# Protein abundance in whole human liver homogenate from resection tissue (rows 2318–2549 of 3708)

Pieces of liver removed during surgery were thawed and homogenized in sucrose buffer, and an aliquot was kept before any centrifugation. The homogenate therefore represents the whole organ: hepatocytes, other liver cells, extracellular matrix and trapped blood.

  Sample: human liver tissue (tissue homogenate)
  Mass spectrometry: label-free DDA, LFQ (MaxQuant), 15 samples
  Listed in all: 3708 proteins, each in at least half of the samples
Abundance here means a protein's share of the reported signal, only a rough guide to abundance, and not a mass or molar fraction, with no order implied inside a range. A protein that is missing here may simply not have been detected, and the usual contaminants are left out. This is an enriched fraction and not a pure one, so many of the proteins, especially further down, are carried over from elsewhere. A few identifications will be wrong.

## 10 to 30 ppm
  ABCA8 ABC-type organic anion transporter ABCA8	annotated in: cell membrane and basolateral cell membrane
  ABHD6 Monoacylglycerol lipase ABHD6	annotated in: late endosome membrane and lysosome
  ABI2 Abl interactor 2	annotated in: cytoplasm and nucleus
  ACAD8 Isobutyryl-CoA dehydrogenase, mitochondrial	annotated in: mitochondrion
  ADIRF Adipogenesis regulatory factor	annotated in: nucleus
  ADSS2 Adenylosuccinate synthetase isozyme 2	annotated in: cytoplasm and mitochondrion
  AGMO Alkylglycerol monooxygenase	annotated in: endoplasmic reticulum
  AHSA1 Activator of 90 kDa heat shock protein ATPase homolog 1	annotated in: cytoplasm and cytosol
  ALCAM CD166 antigen	annotated in: cell membrane and cell projection
  ALG6 Dolichyl pyrophosphate Man9GlcNAc2 alpha-1,3-glucosyltransferase	annotated in: endoplasmic reticulum
  ANP32E Acidic leucine-rich nuclear phosphoprotein 32 family member E	annotated in: cytoplasm and nucleus
  APPL1 DCC-interacting protein 13-alpha	annotated in: early endosome membrane and nucleus
  ARFGEF2 Brefeldin A-inhibited guanine nucleotide-exchange protein 2	annotated in: cytoplasm and membrane
  ARL8A ADP-ribosylation factor-like protein 8A	annotated in: late endosome membrane and lysosome
  ARMC1 Armadillo repeat-containing protein 1	annotated in: cytoplasm and mitochondrion
  ARMC10 Armadillo repeat-containing protein 10	annotated in: endoplasmic reticulum and mitochondrion
  ASCC3 Activating signal cointegrator 1 complex subunit 3	annotated in: nucleus and cytoplasm
  ATP2B1 Plasma membrane calcium-transporting ATPase 1	annotated in: cell membrane and basolateral cell membrane
  ATP6V0A1 V-type proton ATPase 116 kDa subunit a 1	annotated in: cytoplasmic vesicle and clathrin-coated vesicle membrane
  ATP6V1C1 V-type proton ATPase subunit C 1	annotated in: cytoplasmic vesicle and secretory vesicle
  AUH Methylglutaconyl-CoA hydratase, mitochondrial	annotated in: mitochondrion
  AUP1 Lipid droplet-regulating VLDL assembly factor AUP1	annotated in: endoplasmic reticulum and lipid droplet
  BCLAF1 Bcl-2-associated transcription factor 1	annotated in: cytoplasm and nucleus
  BLMH Bleomycin hydrolase	annotated in: cytoplasm and cytoplasmic granule
  BRCC3 Lys-63-specific deubiquitinase BRCC36	annotated in: nucleus and cytoplasm
  CASP6 Caspase-6	annotated in: cytoplasm and nucleus
  CBX3 Chromobox protein homolog 3	annotated in: nucleus
  CD59 CD59 glycoprotein	annotated in: cell membrane and secreted
  CD63 CD63 antigen	annotated in: cell membrane and lysosome
  CD99 CD99 antigen	annotated in: membrane
  CFHR1 Complement factor H-related protein 1	annotated in: secreted
  CHCHD2/CHCHD2P9 Coiled-coil-helix-coiled-coil-helix domain-containing protein 2	annotated in: nucleus and mitochondrion
  CIAO1 Probable cytosolic iron-sulfur protein assembly protein CIAO1	annotated in: cytoplasm
  CKAP5 Cytoskeleton-associated protein 5	annotated in: cytoplasm and cytoskeleton
  CNN2 Calponin-2
  COA6 Cytochrome c oxidase assembly factor 6 homolog	annotated in: mitochondrion
  COL12A1 Collagen alpha-1(XII) chain	annotated in: secreted and extracellular space
  COL4A1 Collagen alpha-1(IV) chain	annotated in: secreted and extracellular space
  COLGALT1 Procollagen galactosyltransferase 1	annotated in: endoplasmic reticulum
  COMMD2 COMM domain-containing protein 2	annotated in: cytoplasm
  COMMD9 COMM domain-containing protein 9	annotated in: nucleus and cytoplasmic vesicle
  COPS6 COP9 signalosome complex subunit 6	annotated in: nucleus and cytoplasm
  COPS7A COP9 signalosome complex subunit 7a	annotated in: cytoplasm and nucleus
  CPSF7 Cleavage and polyadenylation specificity factor subunit 7	annotated in: nucleus and cytoplasm
  CSNK2A1/CSNK2A3 Casein kinase II subunit alpha	annotated in: nucleus
  CYP2J2 Cytochrome P450 2J2	annotated in: endoplasmic reticulum and microsome membrane
  DAG1 Dystroglycan 1	annotated in: secreted and extracellular space
  DAZAP1 DAZ-associated protein 1	annotated in: cytoplasm and nucleus
  DCAKD Dephospho-CoA kinase domain-containing protein
  DCTN3 Dynactin subunit 3	annotated in: cytoplasm and cytoskeleton
  DIAPH2 Protein diaphanous homolog 2	annotated in: cytoplasm and cytosol
  DLG1 Disks large homolog 1	annotated in: cell membrane and basolateral cell membrane
  DNAJC13 DnaJ homolog subfamily C member 13	annotated in: early endosome and early endosome membrane
  EEF1E1 Eukaryotic translation elongation factor 1 epsilon-1	annotated in: cytoplasm and cytosol
  EIF1/EIF1B Eukaryotic translation initiation factor 1	annotated in: cytoplasm
  EIF2B1 Translation initiation factor eIF2B subunit alpha	annotated in: cytoplasm and cytosol
  EIF2B2 Translation initiation factor eIF2B subunit beta	annotated in: cytoplasm and cytosol
  ELMOD2 ELMO domain-containing protein 2
  ELP1 Elongator complex protein 1	annotated in: cytoplasm and nucleus
  ENOPH1 Enolase-phosphatase E1	annotated in: cytoplasm and nucleus
  ENPEP Glutamyl aminopeptidase	annotated in: cell membrane
  F11R Junctional adhesion molecule A	annotated in: cell junction and tight junction
  F13A1 Coagulation factor XIII A chain	annotated in: cytoplasm and secreted
  FABP5 Fatty acid-binding protein 5	annotated in: cytoplasm and nucleus
  FAM136A Protein FAM136A
  FAM8A1 Protein FAM8A1	annotated in: membrane
  FAM98A Protein FAM98A
  FCN3 Ficolin-3	annotated in: secreted
  FHIP2A FHF complex subunit HOOK interacting protein 2A
  FLAD1 FAD synthase	annotated in: mitochondrion and cytoplasm
  FNTA Protein farnesyltransferase/geranylgeranyltransferase type-1 subunit alpha
  GALNS N-acetylgalactosamine-6-sulfatase	annotated in: lysosome
  GBF1 Golgi-specific brefeldin A-resistance guanine nucleotide exchange factor 1	annotated in: Golgi and endoplasmic reticulum
  GMPS GMP synthase [glutamine-hydrolyzing]	annotated in: cytoplasm and cytosol
  GNAQ Guanine nucleotide-binding protein G(q) subunit alpha	annotated in: cell membrane and Golgi
  GNS N-acetylglucosamine-6-sulfatase	annotated in: lysosome
  GOLGA2 Golgin subfamily A member 2	annotated in: Golgi and endoplasmic reticulum
  GPR89A/GPR89B Golgi pH regulator A	annotated in: Golgi
  GRIP1 Glutamate receptor-interacting protein 1	annotated in: cytoplasmic vesicle and perikaryon
  GYG1 Glycogenin-1	annotated in: cytoplasm and nucleus
  HBS1L HBS1-like protein	annotated in: cytoplasm
  HECTD3 E3 ubiquitin-protein ligase HECTD3	annotated in: cytoplasm and perinuclear region
  HGH1 Protein HGH1 homolog
  HGS Hepatocyte growth factor-regulated tyrosine kinase substrate	annotated in: cytoplasm and early endosome membrane
  HNRNPH1 Heterogeneous nuclear ribonucleoprotein H	annotated in: nucleus and nucleoplasm
  HPCAL1/HPCA Hippocalcin-like protein 1	annotated in: membrane
  HS1BP3 HCLS1-binding protein 3
  HSPB6 Heat shock protein beta-6	annotated in: cytoplasm and nucleus
  IAH1 Isoamyl acetate-hydrolyzing esterase 1 homolog
  IDNK Probable gluconokinase
  IER3IP1 Immediate early response 3-interacting protein 1	annotated in: endoplasmic reticulum
  IFIT1 Antiviral innate immune response effector IFIT1	annotated in: cytoplasm
  IGHG4 Immunoglobulin heavy constant gamma 4	annotated in: secreted and cell membrane
  IMPA1 Inositol monophosphatase 1	annotated in: cytoplasm
  ISYNA1 Inositol-3-phosphate synthase 1	annotated in: cytoplasm
  ITCH E3 ubiquitin-protein ligase Itchy homolog	annotated in: cell membrane and cytoplasm
  ITGA5 Integrin alpha-5	annotated in: cell membrane and cell junction
  ITGB2 Integrin beta-2	annotated in: cell membrane and membrane raft
  ITPA Inosine triphosphate pyrophosphatase	annotated in: cytoplasm
  KANK2 KN motif and ankyrin repeat domain-containing protein 2	annotated in: cytoplasm and mitochondrion
  KDELR2/KDELR1 ER lumen protein-retaining receptor 2	annotated in: endoplasmic reticulum and Golgi
  KIAA1217 Sickle tail protein homolog	annotated in: cytoplasm and cytoskeleton
  KPNA6 Importin subunit alpha-7
  LANCL2 LanC-like protein 2	annotated in: nucleus and cytoplasm
  LBP Lipopolysaccharide-binding protein	annotated in: secreted and cytoplasmic granule membrane
  LIME1 Lck interacting transmembrane adaptor 1
  LIMS1 LIM and senescent cell antigen-like-containing domain protein 1	annotated in: cell junction and focal adhesion
  LIN7C Protein lin-7 homolog C	annotated in: cell membrane and basolateral cell membrane
  LIPC Hepatic triacylglycerol lipase	annotated in: secreted
  LLGL2 LLGL scribble cell polarity complex component 2	annotated in: cytoplasm
  LONP2 Lon protease homolog 2, peroxisomal	annotated in: peroxisome
  LPGAT1 Acyl-CoA:lysophosphatidylglycerol acyltransferase 1	annotated in: endoplasmic reticulum
  LRRC40 Leucine-rich repeat-containing protein 40
  LSM2 U6 snRNA-associated Sm-like protein LSm2	annotated in: nucleus
  LSM6 U6 snRNA-associated Sm-like protein LSm6	annotated in: cytoplasm and nucleus
  LSM8 U6 snRNA-associated Sm-like protein LSm8	annotated in: nucleus
  LUC7L3 Luc7-like protein 3	annotated in: nucleus
  MAL2 Protein MAL2	annotated in: cell membrane and apical cell membrane
  MAP2K2 Dual specificity mitogen-activated protein kinase kinase 2	annotated in: cytoplasm and membrane
  MARS2 Methionine--tRNA ligase, mitochondrial	annotated in: mitochondrion
  MDP1 Magnesium-dependent phosphatase 1
  MECP2 Methyl-CpG-binding protein 2	annotated in: nucleus
  MGAT1 Alpha-1,3-mannosyl-glycoprotein 2-beta-N-acetylglucosaminyltransferase	annotated in: Golgi and cytoplasm
  MIPEP Mitochondrial intermediate peptidase	annotated in: mitochondrion
  MME Neprilysin	annotated in: cell membrane
  MMS19 MMS19 nucleotide excision repair protein homolog	annotated in: nucleus and cytoplasm
  MON2 Protein MON2 homolog	annotated in: early endosome membrane
  MRPL39 Large ribosomal subunit protein mL39	annotated in: mitochondrion
  MRPL46 Large ribosomal subunit protein mL46	annotated in: mitochondrion
  MRPS34 Small ribosomal subunit protein mS34	annotated in: mitochondrion
  MTOR Serine/threonine-protein kinase mTOR	annotated in: lysosome and endoplasmic reticulum
  MTRES1 Mitochondrial transcription rescue factor 1	annotated in: mitochondrion
  MYG1 MYG1 exonuclease	annotated in: nucleus and nucleoplasm
  NAE1 NEDD8-activating enzyme E1 regulatory subunit	annotated in: cell membrane
  NAGA Alpha-N-acetylgalactosaminidase	annotated in: lysosome
  NAPG Gamma-soluble NSF attachment protein	annotated in: membrane and Golgi
  NIF3L1 NIF3-like protein 1	annotated in: cytoplasm and nucleus
  NMRK1 Nicotinamide riboside kinase 1
  NSUN2 RNA cytosine C(5)-methyltransferase NSUN2	annotated in: nucleus and nucleolus
  NUDT9 ADP-ribose pyrophosphatase, mitochondrial	annotated in: mitochondrion
  NUP155 Nuclear pore complex protein Nup155	annotated in: nucleus and nuclear pore complex
  NUP205 Nuclear pore complex protein Nup205	annotated in: nucleus and nuclear pore complex
  NUP93 Nuclear pore complex protein Nup93	annotated in: nucleus and nuclear pore complex
  OGA Protein O-GlcNAcase	annotated in: nucleus and cytoplasm
  OPTN Optineurin	annotated in: cytoplasm and perinuclear region
  PANK4 4'-phosphopantetheine phosphatase	annotated in: cytoplasm
  PDCD5 Programmed cell death protein 5
  PDE12 2',5'-phosphodiesterase 12	annotated in: mitochondrion
  PEX14 Peroxisomal membrane protein PEX14	annotated in: peroxisome
  PEX3 Peroxisomal biogenesis factor 3	annotated in: peroxisome
  PFDN5 Prefoldin subunit 5	annotated in: nucleus and cytoplasm
  PGM5 Phosphoglucomutase-like protein 5	annotated in: cell junction and adherens junction
  PLA2G12B Group XIIB secretory phospholipase A2-like protein	annotated in: secreted
  PLXNB2 Plexin-B2	annotated in: cell membrane
  PNPT1 Polyribonucleotide nucleotidyltransferase 1, mitochondrial	annotated in: cytoplasm and mitochondrion
  POSTN Periostin	annotated in: Golgi and secreted
  PPBP Platelet basic protein	annotated in: secreted
  PPP2R5D Serine/threonine-protein phosphatase 2A 56 kDa regulatory subunit delta isoform	annotated in: cytoplasm and nucleus
  PPP4R3A Serine/threonine-protein phosphatase 4 regulatory subunit 3A	annotated in: cytoplasm and cytoskeleton
  PRMT1 Protein arginine N-methyltransferase 1	annotated in: nucleus and nucleoplasm
  PSMD9 26S proteasome non-ATPase regulatory subunit 9
  PTPN11 Tyrosine-protein phosphatase non-receptor type 11	annotated in: cytoplasm and nucleus
  PTPN6 Tyrosine-protein phosphatase non-receptor type 6	annotated in: cytoplasm and nucleus
  PTRHD1 Putative peptidyl-tRNA hydrolase PTRHD1
  PUDP Pseudouridine-5'-phosphatase
  PYCARD Apoptosis-associated speck-like protein containing a CARD	annotated in: cytoplasm and inflammasome
  PYCR3 Pyrroline-5-carboxylate reductase 3	annotated in: cytoplasm
  PYM1 Partner of Y14 and mago	annotated in: cytoplasm and nucleus
  QKI KH domain-containing RNA-binding protein QKI	annotated in: nucleus and cytoplasm
  RAB27A Ras-related protein Rab-27A	annotated in: membrane and melanosome
  RAB35 Ras-related protein Rab-35	annotated in: cell membrane and membrane
  RAB5A Ras-related protein Rab-5A	annotated in: cell membrane and early endosome membrane
  RAB8B Ras-related protein Rab-8B	annotated in: cell membrane and cytoplasmic vesicle
  RAD50 DNA repair protein RAD50	annotated in: nucleus and chromosome
  RANBP2/RGPD5 E3 SUMO-protein ligase RanBP2	annotated in: nucleus and nuclear pore complex
  RBBP4 Histone-binding protein RBBP4	annotated in: nucleus and chromosome
  RDH10 Retinol dehydrogenase 10	annotated in: microsome membrane and endoplasmic reticulum
  ROCK1 Rho-associated protein kinase 1	annotated in: cytoplasm and cytoskeleton
  ROCK2 Rho-associated protein kinase 2	annotated in: cytoplasm and cell membrane
  RPL37 Large ribosomal subunit protein eL37	annotated in: cytoplasm
  RPL39P5/RPL39 Putative ribosomal protein eL39-like 5
  RTCA RNA 3'-terminal phosphate cyclase	annotated in: nucleus and nucleoplasm
  RUSF1 RUS family member 1	annotated in: membrane
  SEC62 Translocation protein SEC62	annotated in: endoplasmic reticulum
  SLC30A1 Proton-coupled zinc antiporter SLC30A1	annotated in: cell membrane and basolateral cell membrane
  SLC35A3 UDP-N-acetylglucosamine transporter	annotated in: Golgi
  SLC35D1 Nucleotide sugar transporter SLC35D1	annotated in: endoplasmic reticulum
  SLC39A11 Zinc transporter ZIP11	annotated in: cell membrane and nucleus
  SLC66A2 Solute carrier family 66 member 2	annotated in: membrane
  SLK STE20-like serine/threonine-protein kinase	annotated in: cytoplasm
  SMAP Small acidic protein
  SMS Spermine synthase
  SNRPC U1 small nuclear ribonucleoprotein C	annotated in: nucleus
  SNRPF Small nuclear ribonucleoprotein F	annotated in: cytoplasm and cytosol
  SNU13 NHP2-like protein 1	annotated in: nucleus and nucleolus
  SQLE Squalene monooxygenase	annotated in: microsome membrane and endoplasmic reticulum
  STARD5 StAR-related lipid transfer protein 5
  STAT5B/STAT5A Signal transducer and activator of transcription 5B	annotated in: cytoplasm and nucleus
  STEAP4 Metalloreductase STEAP4	annotated in: cell membrane and Golgi
  STX12 Syntaxin-12	annotated in: endosome membrane and Golgi
  SUPT16H FACT complex subunit SPT16	annotated in: nucleus and chromosome
  SURF1 Surfeit locus protein 1	annotated in: mitochondrion
  SYAP1 Synapse-associated protein 1	annotated in: cytoplasm and perinuclear region
  TAP1 Antigen peptide transporter 1	annotated in: endoplasmic reticulum
  TBRG4 FAST kinase domain-containing protein 4	annotated in: mitochondrion
  TGOLN2 Trans-Golgi network integral membrane protein 2	annotated in: cell membrane and Golgi
  TIMM50 Mitochondrial import inner membrane translocase subunit TIM50	annotated in: mitochondrion and nucleus
  TIMM8B Mitochondrial import inner membrane translocase subunit Tim8 B	annotated in: mitochondrion
  TMA7 Translation machinery-associated protein 7
  TMEM192 Transmembrane protein 192	annotated in: lysosome and late endosome
  TMEM258 Dolichyl-diphosphooligosaccharide--protein glycosyltransferase subunit TMEM258	annotated in: membrane and endoplasmic reticulum
  TMEM43 Transmembrane protein 43	annotated in: endoplasmic reticulum and nucleus
  TNPO3 Transportin-3	annotated in: nucleus and cytoplasm
  TOP1 DNA topoisomerase 1	annotated in: nucleus and nucleolus
  TRA2B Transformer-2 protein homolog beta	annotated in: nucleus
  TRMT112 Multifunctional methyltransferase subunit TRM112-like protein	annotated in: nucleus and nucleoplasm
  TSFM Elongation factor Ts, mitochondrial	annotated in: mitochondrion
  TSNAX Translin-associated protein X	annotated in: cytoplasm and perinuclear region
  TSPAN9 Tetraspanin-9	annotated in: membrane
  TUBA1A/TUBA3E Tubulin alpha-1A chain	annotated in: cytoplasm and cytoskeleton
  UBE2M NEDD8-conjugating enzyme Ubc12
  UCHL5 Ubiquitin carboxyl-terminal hydrolase isozyme L5	annotated in: cytoplasm and nucleus
  VARS2 Valine--tRNA ligase, mitochondrial	annotated in: mitochondrion
  VPS26B Vacuolar protein sorting-associated protein 26B	annotated in: cytoplasm and membrane
  VWF von Willebrand factor	annotated in: secreted and extracellular space
  WBP2 WW domain-binding protein 2	annotated in: cytoplasm and nucleus
  WNK1 Serine/threonine-protein kinase WNK1	annotated in: cytoplasm and nucleus
  WNK3 Serine/threonine-protein kinase WNK3	annotated in: cytoplasm
  YARS2 Tyrosine--tRNA ligase, mitochondrial	annotated in: mitochondrion
  YES1/FYN/SRC Tyrosine-protein kinase Yes	annotated in: cell membrane and cytoplasm
  ZC3H15 Zinc finger CCCH domain-containing protein 15	annotated in: cytoplasm and nucleus
  ZYX Zyxin	annotated in: cytoplasm and cytoskeleton